## Phosphatase and actin regulator 2 (PHACTR2) in Homo sapiens

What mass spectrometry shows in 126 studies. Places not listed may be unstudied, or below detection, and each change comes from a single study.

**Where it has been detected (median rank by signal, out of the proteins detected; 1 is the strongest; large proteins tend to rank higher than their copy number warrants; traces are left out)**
* ovarian tumor	rank 860 of 6400 (1 study)
* chorionic villus	rank 320 of 680 (1 study)
* KBM-7 cells	rank 2600 of 7500 (1 study)
* aortic endothelial cells	rank 1900 of 3700 (1 study)
* synovial fibroblasts	rank 1500 of 2200 (1 study)
* KM12L4a cells	rank 2400 of 5600 (1 study)
* iPSC-derived retinal pigment epithelium	rank 2800 of 7600 (1 study)
* glioblastoma cells	rank 3000 of 8700 (2 studies, 1700 to 4400)
* mammary epithelial and breast cancer cell lines	rank 2200 of 4300 (1 study)
* colon organoids	rank 2900 of 6800 (1 study)
* memory T cells	rank 2600 of 5500 (1 study)
* peripheral blood leukemia cells	rank 2900 of 5500 (1 study)
* RKO cells	rank 3500 of 7300 (1 study)
* CA1 region of hippocampus	rank 3000 of 5300 (1 study)
* fibroblasts	rank 3600 of 7300 (1 study)
* fibroblasts (Homo sapiens with Murine respirovirus)	rank 3600 of 7300 (1 study)
* DAOY cells	rank 3500 of 7000 (1 study)
* MRC-5 cells (Homo sapiens with Simian adenovirus Y25 with Severe acute respiratory syndrome coronavirus 2)	rank 3300 of 5900 (1 study)
* peripheral blood AML blasts	rank 3200 of 5500 (1 study)
* MRC-5 cells	rank 3400 of 5900 (1 study)
* stem cell-derived islets	rank 3000 of 4700 (1 study)
* liver sinusoidal endothelial cells	rank 3600 of 6800 (1 study)
* 22Rv1 cells	rank 3500 of 6100 (2 studies, 3400 to 3700)
* perirhinal cortex	rank 3200 of 4900 (1 study)
* MCF7 cells	rank 4100 of 7800 (5 studies, 1800 to 4600)
* esophagus	rank 3600 of 6000 (1 study)
* hippocampus	rank 3400 of 5300 (1 study)
* Ishikawa cells	rank 3900 of 6800 (1 study)
* entorhinal cortex	rank 3300 of 4800 (1 study)
* peripheral blood mononuclear cells	rank 3800 of 6300 (3 studies, 3100 to 4000)
* K562 cells	rank 4300 of 8200 (2 studies, 4200 to 4500)
* EBC-1 cells	rank 4000 of 7100 (1 study)
* THP-1 macrophages (Homo sapiens with Vaccinia virus)	rank 4100 of 7200 (1 study)
* induced hepatocytes	rank 3700 of 5900 (1 study)
* MD55A3 cells	rank 4300 of 7700 (1 study)
* retinal pigment epithelium	rank 4100 of 7100 (1 study)
* embryoid bodies	rank 4200 of 7200 (1 study)
* endothelial colony forming cells	rank 4600 of 8300 (1 study)
* THP-1 macrophages	rank 4300 of 7100 (1 study)
* RC-K8 cells	rank 4500 of 7800 (1 study)
* HFFF-TERT fibroblasts (Homo sapiens with Human betaherpesvirus 5)	rank 4500 of 7800 (1 study)
* ARPE-19 cells	rank 4700 of 8300 (1 study)
* Hs 578T cells	rank 3800 of 5500 (1 study)
* induced pluripotent stem cells	rank 4300 of 6700 (3 studies, 3700 to 4300)
* iPSC-derived cardiomyocytes	rank 5500 of 11000 (1 study)
* LS180 cells	rank 5500 of 11000 (1 study)
* foreskin fibroblasts	rank 4500 of 7200 (1 study)
* hTERT RPE-1 cells	rank 4700 of 7800 (2 studies, 3600 to 5800)
* HT-1080 cells	rank 5000 of 8900 (1 study)
* JJN-3 cells	rank 5000 of 8400 (1 study)
* cerebral organoids	rank 4300 of 6100 (1 study)
* U937 cells	rank 4700 of 7300 (1 study)
* OV81.2 cells	rank 4700 of 7200 (1 study)
* iPSC-derived microglia	rank 4500 of 6500 (1 study)
* AsPC-1 cells	rank 4500 of 6700 (1 study)
* MDA-MB-468 cells	rank 5800 of 11000 (1 study)
* HEK293 cells	rank 4800 of 7200 (6 studies, 1600 to 5700)
* fibroblasts (Homo sapiens with human cytomegalovirus)	rank 4600 of 6600 (1 study)
* prefrontal cortex	rank 5200 of 8500 (1 study)
* MEG-01 cells	rank 4900 of 7300 (2 studies, 4800 to 4900)
* A549 cells	rank 5100 of 7900 (3 studies, 4800 to 5300)
* MCF7 and T47D cells	rank 5000 of 7400 (1 study)
* Caco-2 cells (Homo sapiens with Severe acute respiratory syndrome coronavirus 2)	rank 5000 of 7400 (1 study)
* cardiac endothelial cells	rank 5300 of 8400 (1 study)
* leukemic stem/progenitor cells	rank 5200 of 7800 (1 study)
* HEK293T cells	rank 5200 of 8000 (4 studies, 3300 to 6400)
* Caco-2 cells	rank 5100 of 7400 (1 study)
* prostate cancer cells	rank 5400 of 8400 (2 studies, 4500 to 6300)
* Huh7 cells	rank 6100 of 10000 (2 studies, 5100 to 7000)
* mesenchymal stem cells	rank 5200 of 7500 (1 study)
* T24 cells	rank 5300 of 7700 (2 studies, 3700 to 6800)
* liver endothelial cells	rank 5500 of 8400 (1 study)
* kidney endothelial cells	rank 5500 of 8500 (1 study)
* lung endothelial cells	rank 5600 of 8500 (1 study)
* A431 cells	rank 5400 of 7900 (1 study)
* blood outgrowth endothelial cells	rank 5600 of 8300 (1 study)
* 1321N1 cells	rank 6400 of 11000 (1 study)
* LPS141 cells	rank 5600 of 8200 (1 study)
* PANC-1 cells	rank 5700 of 8600 (1 study)
* SK-MEL-28 cells	rank 6500 of 11000 (1 study)
* lentoid bodies	rank 5900 of 8700 (1 study)
* embryonic stem cells	rank 6000 of 9000 (1 study)
* HCT116 cells	rank 5800 of 8300 (4 studies, 1800 to 6500)
* brain endothelial cells	rank 5900 of 8500 (1 study)
* kidney tubular epithelial cells	rank 6300 of 9200 (1 study)
* Merkel cell carcinoma xenograft tumor (Homo sapiens with Mus musculus)	rank 6800 of 11000 (1 study)
* colorectal tumor	rank 6900 of 10000 (1 study)

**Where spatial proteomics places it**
* cytosol, including cytoskeleton (UniProt gives membrane)	HCC827 cells
* actin cytoskeleton	HEK293 cells

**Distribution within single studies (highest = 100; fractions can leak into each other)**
* stomach cancer cell lines 100, large intestine cancer cell lines 95, haematopoietic and lymphoid cancer cell lines 93, endometrium cancer cell lines 79, down to thyroid cancer cells 26
* MCF7 cells 100, LCC2 cells 94, BT-549 cells 90, SK-BR-3 cells 84, down to HCC1569 cells 47
* MCF7 cells 100, HCC1419 cells 91, CAL-51 cells 74, HCC1143 cells 74, down to MDA-MB-157 cells 47
* MDA-MB-468 cells 100, SUM185PE cells 100, BT-549 cells 87, HCC1599 cells 69, down to HCC2157 cells 46
* HAL-01 cells 100, TALL-104 cells 99, CCRF-HSB-2 cells 98, MOLT-16 cells 69, down to MHH-CALL-4 cells 7

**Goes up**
* gemcitabine (20 nM, 24 h) vs untreated, in human A375 melanoma cells: 1.6× (n=3)
* TL12-186 (3 µM, 20 h) vs DMSO, in washed human blood platelets incubated in platelet-rich plasma: 1.5× (n=3)
* SARS-CoV-2 infection (24 h) vs mock, in human Calu-3 cells: 1.4× (n=3)
* YRDC knockdown vs control knockdown, both in high threonine medium, in human GSC456 glioblastoma stem cells: 1.8× (n=4)
* chronic heat stress 39 °C for 4 days vs 37 °C, Hsp90α knockout, in human HEK293T cells: 1.6× (n=3)
* induced hepatocytes vs iPSCs, both control, in induced hepatocytes differentiated from human iPSCs in culture vs human induced pluripotent stem cells: 1.6× (n=5)
* day 4 of differentiation vs day 0 iPSCs, in human Ff-I01 iPSCs differentiated into hepatocyte-like cells in 2D culture: 3.2× (n=2)
* day 7 of differentiation vs day 0 iPSCs, in human Ff-I01 iPSCs differentiated into hepatocyte-like cells in 2D culture: 3.1× (n=3)
* day 9 of differentiation vs day 0 iPSCs, in human Ff-I01 iPSCs differentiated into hepatocyte-like cells in 2D culture: 3.3× (n=3)
* day 11 of differentiation vs day 0 iPSCs, in human Ff-I01 iPSCs differentiated into hepatocyte-like cells in 2D culture: 3.6× (n=3)
* day 13 of differentiation vs day 0 iPSCs, in human Ff-I01 iPSCs differentiated into hepatocyte-like cells in 2D culture: 4× (n=3)
* erdafitinib-resistant vs parental, in human JMSU1 bladder cancer cells: 1.6× (n=3)
* tamoxifen-resistant (TAMR) vs parental, both serum-starved and unstimulated, in human MCF7 breast cancer cells: 1.6× (n=3)
* 12 h after enzymatic dissociation vs undissociated monolayer, in human induced pluripotent stem cell-derived retinal pigment epithelium monolayers: 1.4× (n=3)
* palbociclib alone (enlarged) vs palbociclib plus Torin1 for 6 days, in human RPE1 cells arrested in G1 with palbociclib: 1.4× (n=3)

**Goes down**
* influenza A virus infection (18 h) vs mock, in human A549 cells: 1.8× (n=3)
* adrenocortical tumour vs normal adrenal tissue, in adrenal gland tissue from children: 1.9× (n=32)
* cortical organoids (IDMA medium) vs undifferentiated iPSCs, in 10-week cortical organoids differentiated from human induced pluripotent stem cells vs human induced pluripotent stem cells (UCLiOO017-A-1 line): quantified only in iPSC (n=3)
* hypoxia (1% O2, 1 week) vs normoxia (21% O2), in human HEK293 wild-type cells: 1.6× (n=3)
* MG132 vs DMSO in complete medium, in human HEK293T cells: 1.6× (n=4)
* MLN4924 vs DMSO in complete medium, in human HEK293T cells: 1.6× (n=4)
* MG132 vs DMSO in cysteine-free medium, in human HEK293T cells: 1.5× (n=4)
* MLN4924 vs DMSO in cysteine-free medium, in human HEK293T cells: 1.5× (n=4)
* iPSC 201B7 vs parental dermal fibroblasts, in human induced pluripotent stem cells 201B7 vs human dermal fibroblasts HDF1388 in culture: 2× (n=3)
* passage 0 vs day 17 of differentiation, in human induced pluripotent stem cells differentiated into keratinocytes in culture: 2.2× (n=5)
* ATP6V1E1 knockdown vs non-targeting control, in lysosomes isolated by Lyso-IP from human K562 CRISPRi cells (total lysosomal extract): 1.7× (n=3)
* differentiation day 2 (48 h) vs proliferating myoblasts (day -1), in immortalized human KM155C25 skeletal muscle satellite cells: 1.4× (n=3)
* differentiation day 3 (72 h) vs proliferating myoblasts (day -1), in immortalized human KM155C25 skeletal muscle satellite cells: 1.8× (n=3)
* differentiation day 4 (96 h) vs proliferating myoblasts (day -1), in immortalized human KM155C25 skeletal muscle satellite cells: 2.2× (n=3)
* stimulation (anti-CD3/CD28, IL-12, IL-18, 18 h) vs IL-2 only, in IL-2 expanded human MAIT cells isolated from blood and cultured: 2× (n=4)
* CDS2 knockout vs control sgRNA, in human NCI-H2030 lung cancer cells: 1.7× (n=4)
* 500 nM brequinar (7 days) vs DMSO, in human PaTu-8902 pancreatic cancer cells: 1.7× (n=3)
* 5 uM brequinar (7 days) vs DMSO, in human PaTu-8902 pancreatic cancer cells: 2.1× (n=3)
* CTCF degradation by IAA (24 h) vs untreated, in human SEM B-cell acute lymphoblastic leukemia cells carrying an auxin-inducible degron on CTCF: 1.4× (n=3)
* CTCF degradation by IAA (48 h) vs untreated, in human SEM B-cell acute lymphoblastic leukemia cells carrying an auxin-inducible degron on CTCF: 1.7× (n=3)

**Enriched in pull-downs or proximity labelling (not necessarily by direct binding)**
* LYN-miniTurbo pull-down vs GFP-miniTurbo, both DMSO, in streptavidin pull-downs of miniTurbo proximity labelling in human Flp-In T-REx 293 cells: 5.9× (n=3)
* HA-miniTurboID-DPP9 S730A pull-down vs cells without bait, both with thapsigargin, in streptavidin pull-downs of biotinylated proteins from human HEK293 DPP9 knockout Flp-In T-REx cells: quantified only in mTB-DPP9 S730A bait (n=2)
* TYK2-TurboID vs TurboID-GFP-NES, no IFN-α2, in streptavidin pull-downs of biotinylated proteins from human MRC-5/hTERT lung fibroblasts expressing TurboID fusions: quantified only in TYK2 0 min (n=3)
* TYK2-TurboID vs TurboID-GFP-NES, both with IFN-α2 for 20 min, in streptavidin pull-downs of biotinylated proteins from human MRC-5/hTERT lung fibroblasts expressing TurboID fusions: quantified only in TYK2 20 min (n=3)
* TYK2-TurboID vs TurboID-GFP-NES, both with IFN-α2 for 120 min, in streptavidin pull-downs of biotinylated proteins from human MRC-5/hTERT lung fibroblasts expressing TurboID fusions: quantified only in TYK2 120 min (n=3)

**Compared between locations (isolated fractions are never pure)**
* MAIT cells vs non-MAIT CD8+ T cells, in FACS-sorted T cell populations from peripheral blood of healthy adult volunteers: quantified only in MAIT cells (n=3)
* nucleus vs cytosol, resting cells, in Homo sapiens CD4+ T cells: 6.4× lower (n=3)
* membrane/organelle fraction vs cytosol, resting cells, in Homo sapiens CD4+ T cells: 3.4× lower (n=3)

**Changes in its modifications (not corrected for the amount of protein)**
* K319 acetylation (O75167): HDAC3 knockout with catalytically inactive HDAC3 vs wild type, in human HAP1 cells: 2.3× higher (n=3)
* S16 phosphorylation (O75167): vvDD-IL2 vaccinia virus infection vs mock, in human PANC-1 pancreatic carcinoma cells: 1.5× higher (n=4)
* S223 phosphorylation (O75167): vvDD-IL2 vaccinia virus infection vs mock, in human PANC-1 pancreatic carcinoma cells: 1.3× higher (n=4)
* S23 phosphorylation (O75167): DYRK1B-SFB overexpression (doxycycline, 36 h) vs DYRK1B control line, in human RPE1 epithelial cells: 1.3× lower (n=2)
* S237 phosphorylation (O75167): CRP-XL (10 µg/ml, 5 min) vs resting, in washed blood platelets from healthy adult volunteers: 1.6× lower (n=5)
* S237 phosphorylation (O75167): 10% serum (10 min) vs untreated, in human DLD-1 cells: 1.7× lower (n=4)
* S237 phosphorylation (O75167): MRTX1257 (72 h) vs DMSO, in human NCI-H358 lung cancer cells: 2.1× higher (n=4)
* S237 phosphorylation (O75167): 10% serum (10 min) vs untreated, in human HaCaT cells: 2.3× lower (n=4)
* S237 phosphorylation (O75167): DYRK1B-SFB overexpression (doxycycline, 36 h) vs DYRK1B control line, in human RPE1 epithelial cells: 1.4× lower (n=2)
* S237 phosphorylation (O75167): SCF (8 min) vs untreated, in human skin-derived mast cells cultured from skin: 2.9× lower (n=3)
* S237 phosphorylation (O75167): SCF (30 min) vs untreated, in human skin-derived mast cells cultured from skin: 5.8× lower (n=3)
* S237 phosphorylation (O75167): SCF (8 min) vs untreated, in human skin-derived mast cells cultured from foreskin tissue: 2.9× lower (n=3)
* S237 phosphorylation (O75167): SCF (30 min) vs untreated, in human skin-derived mast cells cultured from foreskin tissue: 5.8× lower (n=3)
* S237 phosphorylation (O75167): 4 days vs 0 min of differentiation, in human pluripotent stem cells differentiating into cerebral organoids: 1.6× lower (n=4)
* S237 phosphorylation (O75167): 8 days vs 0 min of differentiation, in human pluripotent stem cells differentiating into cerebral organoids: 1.9× lower (n=4)
* S522 phosphorylation (O75167): 10% serum (10 min) vs untreated, in human cardiac myocytes (HCM) in culture: 1.9× higher (n=4)
* S522 phosphorylation (O75167): 10% serum (10 min) vs untreated, in human DLD-1 cells: 1.8× higher (n=4)
* S522 phosphorylation (O75167): MRTX1257 (24 h) vs DMSO, in human NCI-H358 lung cancer cells: 1.6× higher (n=4)
* S522 phosphorylation (O75167): 10% serum (10 min) vs untreated, in human HaCaT cells: 2.5× higher (n=4)
* S522 phosphorylation (O75167): Salmonella infection (30 min) vs uninfected, in human HCT116 cells: 1.8× higher (n=3)
* S522 phosphorylation (O75167): Salmonella infection for 2 h vs 30 min, in human HCT116 cells: 2.2× lower (n=3)
* S522 phosphorylation (O75167): 10% serum (10 min) vs untreated, in human HepG2 cells: 1.8× higher (n=4)
* S522 phosphorylation (O75167): tamoxifen-resistant (TAMR) vs parental, both serum-starved and unstimulated, in human MCF7 breast cancer cells: 5.3× higher (n=3)
* S522 phosphorylation (O75167): 10% serum (10 min) vs untreated, in human ML-1 cells: 2.6× higher (n=4)
* S522 phosphorylation (O75167): DYRK1B-SFB overexpression (doxycycline, 36 h) vs DYRK1B control line, in human RPE1 epithelial cells: 1.4× lower (n=2)
* S560 phosphorylation (O75167): 10% serum (10 min) vs untreated, in human cardiac myocytes (HCM) in culture: 2.5× higher (n=4)
* S560 phosphorylation (O75167): 10% serum (10 min) vs untreated, in human DLD-1 cells: 2.4× higher (n=4)
* S560 phosphorylation (O75167): 10% serum (10 min) vs untreated, in human HaCaT cells: 7.8× higher (n=4)
* S560 phosphorylation (O75167): 10% serum (10 min) vs untreated, in human HepG2 cells: 2.4× higher (n=4)
* S560 phosphorylation (O75167): cardiac progenitor cell EVs (30 min) vs PBS, in human HMEC-1 microvascular endothelial cells: 1.7× lower (n=3)
* S560 phosphorylation (O75167): calcium ionophore-derived EVs (30 min) vs PBS, in human HMEC-1 microvascular endothelial cells: 2.1× lower (n=3)
* S560 phosphorylation (O75167): tamoxifen-resistant (TAMR) vs parental, both serum-starved and unstimulated, in human MCF7 breast cancer cells: 4× higher (n=3)
* S560 phosphorylation (O75167): 10% serum (10 min) vs untreated, in human ML-1 cells: 3.8× higher (n=4)
* S560 phosphorylation (O75167): SCF (8 min) vs untreated, in human skin-derived mast cells cultured from skin: 2.7× higher (n=3)
* S560 phosphorylation (O75167): SCF (8 min) vs untreated, in human skin-derived mast cells cultured from foreskin tissue: 2.7× higher (n=3)
* T25 phosphorylation (O75167): CRP-XL (10 µg/ml, 5 min) vs resting, in washed blood platelets from healthy adult volunteers: 1.6× lower (n=5)
* T25 phosphorylation (O75167): MRTX1257 (72 h) vs DMSO, in human NCI-H358 lung cancer cells: 1.4× higher (n=4)
* T25 phosphorylation (O75167): USP7 inhibitor (4 h) vs untreated, in human retinal pigment epithelial cells: 1.4× lower (n=2)